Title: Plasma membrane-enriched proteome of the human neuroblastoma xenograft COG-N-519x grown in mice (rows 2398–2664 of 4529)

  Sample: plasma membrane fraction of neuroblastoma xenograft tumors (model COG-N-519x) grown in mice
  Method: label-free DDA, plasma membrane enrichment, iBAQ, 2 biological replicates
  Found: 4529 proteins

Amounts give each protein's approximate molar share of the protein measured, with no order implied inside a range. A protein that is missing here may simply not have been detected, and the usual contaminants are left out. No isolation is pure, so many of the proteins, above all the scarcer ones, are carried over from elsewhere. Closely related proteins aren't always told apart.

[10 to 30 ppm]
  ABCA3; annotated in: endosome and multivesicular body membrane
  ABCB11; annotated in: apical cell membrane and recycling endosome membrane
  ABHD12; annotated in: endoplasmic reticulum
  ABHD6; annotated in: late endosome membrane and lysosome
  ADPGK; annotated in: secreted
  ADPRS; annotated in: nucleus and cytoplasm
  ALG11; annotated in: endoplasmic reticulum
  AMPD2
  ANTXR2; annotated in: cell membrane and endoplasmic reticulum
  AP3D1; annotated in: cytoplasm and Golgi
  ARHGAP17; annotated in: membrane and cytoplasm
  ARL6; annotated in: cell projection and cilium membrane
  ARPC3; annotated in: cytoplasm and cytoskeleton
  ASPH; annotated in: endoplasmic reticulum and sarcoplasmic reticulum membrane
  ATXN7L3B; annotated in: cytoplasm
  BAIAP2; annotated in: cytoplasm and membrane
  BMPR1A; annotated in: cell membrane and cell surface
  BOP1; annotated in: nucleus and nucleolus
  BPNT1
  BRIX1; annotated in: nucleus and nucleolus
  BTN2A1; annotated in: membrane
  C11orf98
  C18orf32; annotated in: endoplasmic reticulum and lipid droplet
  CAB39; annotated in: cytoplasm
  CABLES1; annotated in: nucleus and cytoplasm
  CACNA2D2; annotated in: membrane
  CACNG4; annotated in: cell membrane
  CAPNS1; annotated in: cytoplasm and cell membrane
  CBARP; annotated in: cytoplasmic vesicle and secretory vesicle
  CCAR2; annotated in: nucleus and cytoplasm
  CCDC90B; annotated in: mitochondrion
  CCZ1/CCZ1B; annotated in: lysosome
  CEP97; annotated in: cytoplasm and cytoskeleton
  CHEK2; annotated in: nucleus and pml body
  CHIC2; annotated in: cell membrane and cytoplasmic vesicle
  CIP2A; annotated in: cytoplasm and chromosome
  CLPTM1L; annotated in: endoplasmic reticulum
  CMIP; annotated in: nucleus and cytoplasm
  CNEP1R1; annotated in: nucleus and cytoplasm
  CNOT7; annotated in: nucleus and cytoplasm
  CNOT9; annotated in: nucleus and cytoplasm
  COIL; annotated in: nucleus and cajal body
  COPG2; annotated in: cytoplasm and cytosol
  COPS3; annotated in: cytoplasm and nucleus
  COQ8A; annotated in: mitochondrion
  CPPED1; annotated in: cytoplasm
  CRELD2; annotated in: endoplasmic reticulum
  CSNK1G2; annotated in: cytoplasm and cell cortex
  CUX1; annotated in: Golgi
  DCLK1
  DCUN1D3; annotated in: cell membrane and cytoplasm
  DDX46; annotated in: nucleus and cajal body
  DENR; annotated in: cytoplasm
  DERL1; annotated in: endoplasmic reticulum
  DHCR24; annotated in: endoplasmic reticulum and Golgi
  DHFR; annotated in: mitochondrion and cytoplasm
  DHX30; annotated in: cytoplasm and mitochondrion
  DNAJC8; annotated in: nucleus
  DRAP1; annotated in: nucleus
  DUSP3; annotated in: nucleus and cytoplasm
  ECPAS; annotated in: endoplasmic reticulum and endosome
  EDF1; annotated in: cytoplasm and nucleus
  EEFSEC; annotated in: cytoplasm and nucleus
  EHHADH; annotated in: peroxisome
  EIF2A
  EIF3J; annotated in: cytoplasm
  EPM2AIP1; annotated in: endoplasmic reticulum
  ERG28; annotated in: endoplasmic reticulum
  ETFDH; annotated in: mitochondrion
  EXD2; annotated in: mitochondrion and nucleus
  EXOC4; annotated in: midbody and midbody ring
  EXOC7; annotated in: cytoplasm and cytosol
  EXOSC7; annotated in: nucleus and nucleolus
  FAM136A
  FAM98B; annotated in: nucleus and cytoplasm
  FAR1; annotated in: peroxisome
  FDPS; annotated in: cytoplasm
  FH; annotated in: mitochondrion and cytoplasm
  FKBP14; annotated in: endoplasmic reticulum
  FKBP15; annotated in: cytoplasm and cell projection
  FOXRED1; annotated in: mitochondrion
  FTSJ3; annotated in: nucleus and nucleolus
  GBA2; annotated in: endoplasmic reticulum and Golgi
  GCFC2; annotated in: nucleus and nucleoplasm
  GCN1; annotated in: cytoplasm
  GDE1; annotated in: cell membrane and cytoplasmic vesicle membrane
  GGA3; annotated in: Golgi and endosome membrane
  GIPC1; annotated in: cytoplasm and membrane
  GLCCI1
  GMFB
  GNAS; annotated in: cytoplasmic vesicle and secretory vesicle
  GNS; annotated in: lysosome
  GOT2; annotated in: mitochondrion and cell membrane
  GPN3
  GPRIN3
  GPX1; annotated in: cytoplasm and mitochondrion
  GRAMD1A; annotated in: endoplasmic reticulum and cell membrane
  GSTM2; annotated in: cytoplasm
  HDDC2
  HDLBP; annotated in: cytoplasm and nucleus
  HGS; annotated in: cytoplasm and early endosome membrane
  HID1; annotated in: cytoplasm and Golgi
  HSPB1; annotated in: cytoplasm and nucleus
  IDH3A; annotated in: mitochondrion
  IFNGR1; annotated in: cell membrane
  IKBIP; annotated in: endoplasmic reticulum
  ILKAP; annotated in: cytoplasm
  IPO11; annotated in: cytoplasm and nucleus
  ISYNA1; annotated in: cytoplasm
  ITGAV; annotated in: cell membrane and cell junction
  KIDINS220; annotated in: membrane and late endosome
  KIF1A; annotated in: cytoplasm and cytoskeleton
  KIF21A; annotated in: cytoplasm and cytoskeleton
  KLHL13
  KPNA4; annotated in: cytoplasm and nucleus
  LIN28B; annotated in: nucleus and nucleolus
  LLPH; annotated in: nucleus and nucleolus
  LMBRD2; annotated in: cell membrane
  LPCAT3; annotated in: endoplasmic reticulum
  LSM14A; annotated in: cytoplasm and p-body
  LSM4; annotated in: nucleus
  LTN1; annotated in: cytoplasm and cytosol
  MDC1; annotated in: nucleus and chromosome
  MED20; annotated in: nucleus
  METAP2; annotated in: cytoplasm
  MFSD12; annotated in: melanosome membrane and lysosome
  MINPP1; annotated in: endoplasmic reticulum and secreted
  MMS19; annotated in: nucleus and cytoplasm
  MRPL24; annotated in: mitochondrion
  MRPL48; annotated in: mitochondrion
  MRPS16; annotated in: mitochondrion
  MRPS22; annotated in: mitochondrion
  MRPS30; annotated in: mitochondrion
  MRPS35; annotated in: mitochondrion
  MSH2; annotated in: nucleus and chromosome
  MT1M/MT1X/MT1E/…
  NAA15; annotated in: cytoplasm and nucleus
  NAA50; annotated in: cytoplasm and nucleus
  NAALAD2; annotated in: cell membrane
  NCKAP1; annotated in: cell membrane and cell projection
  NDUFAF1; annotated in: mitochondrion
  NEK9; annotated in: cytoplasm and nucleus
  NIFK; annotated in: nucleus and nucleolus
  NPC1; annotated in: late endosome membrane and lysosome
  NUBP1; annotated in: cytoplasm and nucleus
  NUDT11; annotated in: cytoplasm
  NUP214; annotated in: nucleus and nuclear pore complex
  PAG1; annotated in: cell membrane
  PALS1; annotated in: Golgi and cell membrane
  PBK
  PDCL3; annotated in: cytoplasm and perinuclear region
  PDE12; annotated in: mitochondrion
  PDXDC1
  PEA15; annotated in: cytoplasm
  PELP1; annotated in: nucleus and nucleolus
  PFDN1
  PGM1; annotated in: cytoplasm
  PHF5A; annotated in: nucleus
  PHOX2A; annotated in: nucleus
  PICK1; annotated in: cytoplasm and perinuclear region
  PKP4; annotated in: cell junction and desmosome
  PLCG1; annotated in: cell projection and lamellipodium
  PLOD2; annotated in: rough endoplasmic reticulum membrane
  PLOD3; annotated in: rough endoplasmic reticulum and endoplasmic reticulum
  PLXNA3; annotated in: cell membrane
  PMPCA; annotated in: mitochondrion
  PMPCB; annotated in: mitochondrion
  POLG2; annotated in: mitochondrion
  POLR1G; annotated in: nucleus and nucleolus
  POLR2B; annotated in: nucleus
  POLR2G; annotated in: nucleus
  PPAN; annotated in: nucleus and nucleolus
  PPM1B; annotated in: cytoplasm and cytosol
  PPP5C; annotated in: nucleus and cytoplasm
  PRCP; annotated in: lysosome
  PREP; annotated in: cytoplasm
  PRKAG1
  PRKCI; annotated in: cytoplasm and membrane
  PRMT5; annotated in: cytoplasm and nucleus
  PRPF4; annotated in: nucleus
  PRPF8; annotated in: nucleus
  PRR11; annotated in: cytoplasm and nucleus
  PSMD5
  PSMD9
  PSPC1; annotated in: nucleus and nucleolus
  PTPN11; annotated in: cytoplasm and nucleus
  PTPRC; annotated in: cell membrane and membrane raft
  PTRHD1
  QTRT1; annotated in: cytoplasm and mitochondrion
  QTRT2; annotated in: cytoplasm and mitochondrion
  RAP2A; annotated in: midbody and cell projection
  RAP2B; annotated in: recycling endosome membrane
  RAVER1; annotated in: nucleus and cytoplasm
  RBFOX2/RBFOX1; annotated in: nucleus and cytoplasm
  RBM14; annotated in: nucleus and nucleolus
  RBM25; annotated in: nucleus and cytoplasm
  RBM28; annotated in: nucleus and nucleolus
  RCC1; annotated in: nucleus and chromosome
  REEP4; annotated in: endoplasmic reticulum
  RFC2; annotated in: nucleus
  RGS5; annotated in: cytoplasm and membrane
  RHBDD1; annotated in: endoplasmic reticulum and mitochondrion
  RMDN1; annotated in: cytoplasm and cytoskeleton
  RNASEH2B; annotated in: nucleus
  RPRD1A; annotated in: nucleus
  RPS23; annotated in: cytoplasm and cytosol
  RRAGC; annotated in: cytoplasm and nucleus
  SAPCD2; annotated in: cytoplasm and nucleus
  SART3; annotated in: nucleus and nucleoplasm
  SCYL1; annotated in: cytoplasm and cytoskeleton
  SF3A1; annotated in: nucleus
  SFXN4; annotated in: mitochondrion
  SH2D3C; annotated in: cytoplasm and cell membrane
  SKIC8; annotated in: nucleus and cytoplasm
  SLC12A7; annotated in: cell membrane
  SLC25A29; annotated in: mitochondrion
  SLC25A40; annotated in: mitochondrion
  SLC30A7; annotated in: Golgi and cytoplasmic vesicle
  SLC35F2; annotated in: membrane
  SLC49A4; annotated in: lysosome
  SLC4A8; annotated in: apical cell membrane and basolateral cell membrane
  SMARCB1; annotated in: nucleus
  SMN1; annotated in: nucleus and gem
  SNX1; annotated in: endosome membrane and Golgi
  SNX27; annotated in: early endosome membrane and cytoplasm
  SPAG9; annotated in: cytoplasm and perinuclear region
  SPN; annotated in: membrane and cell projection
  SQSTM1; annotated in: cytoplasmic vesicle and autophagosome
  ST3GAL6; annotated in: Golgi
  ST7; annotated in: membrane
  STRN; annotated in: cytoplasm and membrane
  STX18; annotated in: endoplasmic reticulum and Golgi
  SUMO1; annotated in: nucleus and cytoplasm
  TAGLN; annotated in: cytoplasm
  TARDBP; annotated in: nucleus and cytoplasm
  THOC3; annotated in: nucleus
  THUMPD1
  TM2D3; annotated in: membrane
  TMA16; annotated in: nucleus
  TMEM104; annotated in: membrane
  TMEM147; annotated in: endoplasmic reticulum and nucleus
  TMEM181; annotated in: membrane
  TMEM201; annotated in: nucleus and cytoplasm
  TPM1; annotated in: cytoplasm and cytoskeleton
  TPP1; annotated in: lysosome and melanosome
  TRAM1L1; annotated in: endoplasmic reticulum
  TSNAX; annotated in: cytoplasm and perinuclear region
  TWF1; annotated in: cytoplasm and cytoskeleton
  UBAP2L; annotated in: nucleus and chromosome
  UBIAD1; annotated in: endoplasmic reticulum and Golgi
  UBR4; annotated in: cytoplasm and cytoskeleton
  UBXN7; annotated in: nucleus
  UMAD1
  UXS1; annotated in: Golgi
  VAC14; annotated in: endosome membrane and microsome membrane
  VASN; annotated in: membrane and secreted
  VMA12; annotated in: cytoplasmic vesicle and copi-coated vesicle membrane
  VMA22; annotated in: endosome and lysosome
  VPS26A; annotated in: cytoplasm and endosome membrane
  WDR82; annotated in: nucleus and chromosome
  WNK1; annotated in: cytoplasm and nucleus
  XPR1; annotated in: cell membrane
  YIPF2; annotated in: Golgi and late endosome membrane
  ZDHHC20; annotated in: Golgi and cell membrane
  ZDHHC3; annotated in: Golgi
  ZNRD2; annotated in: cytoplasm
  ZRANB2; annotated in: nucleus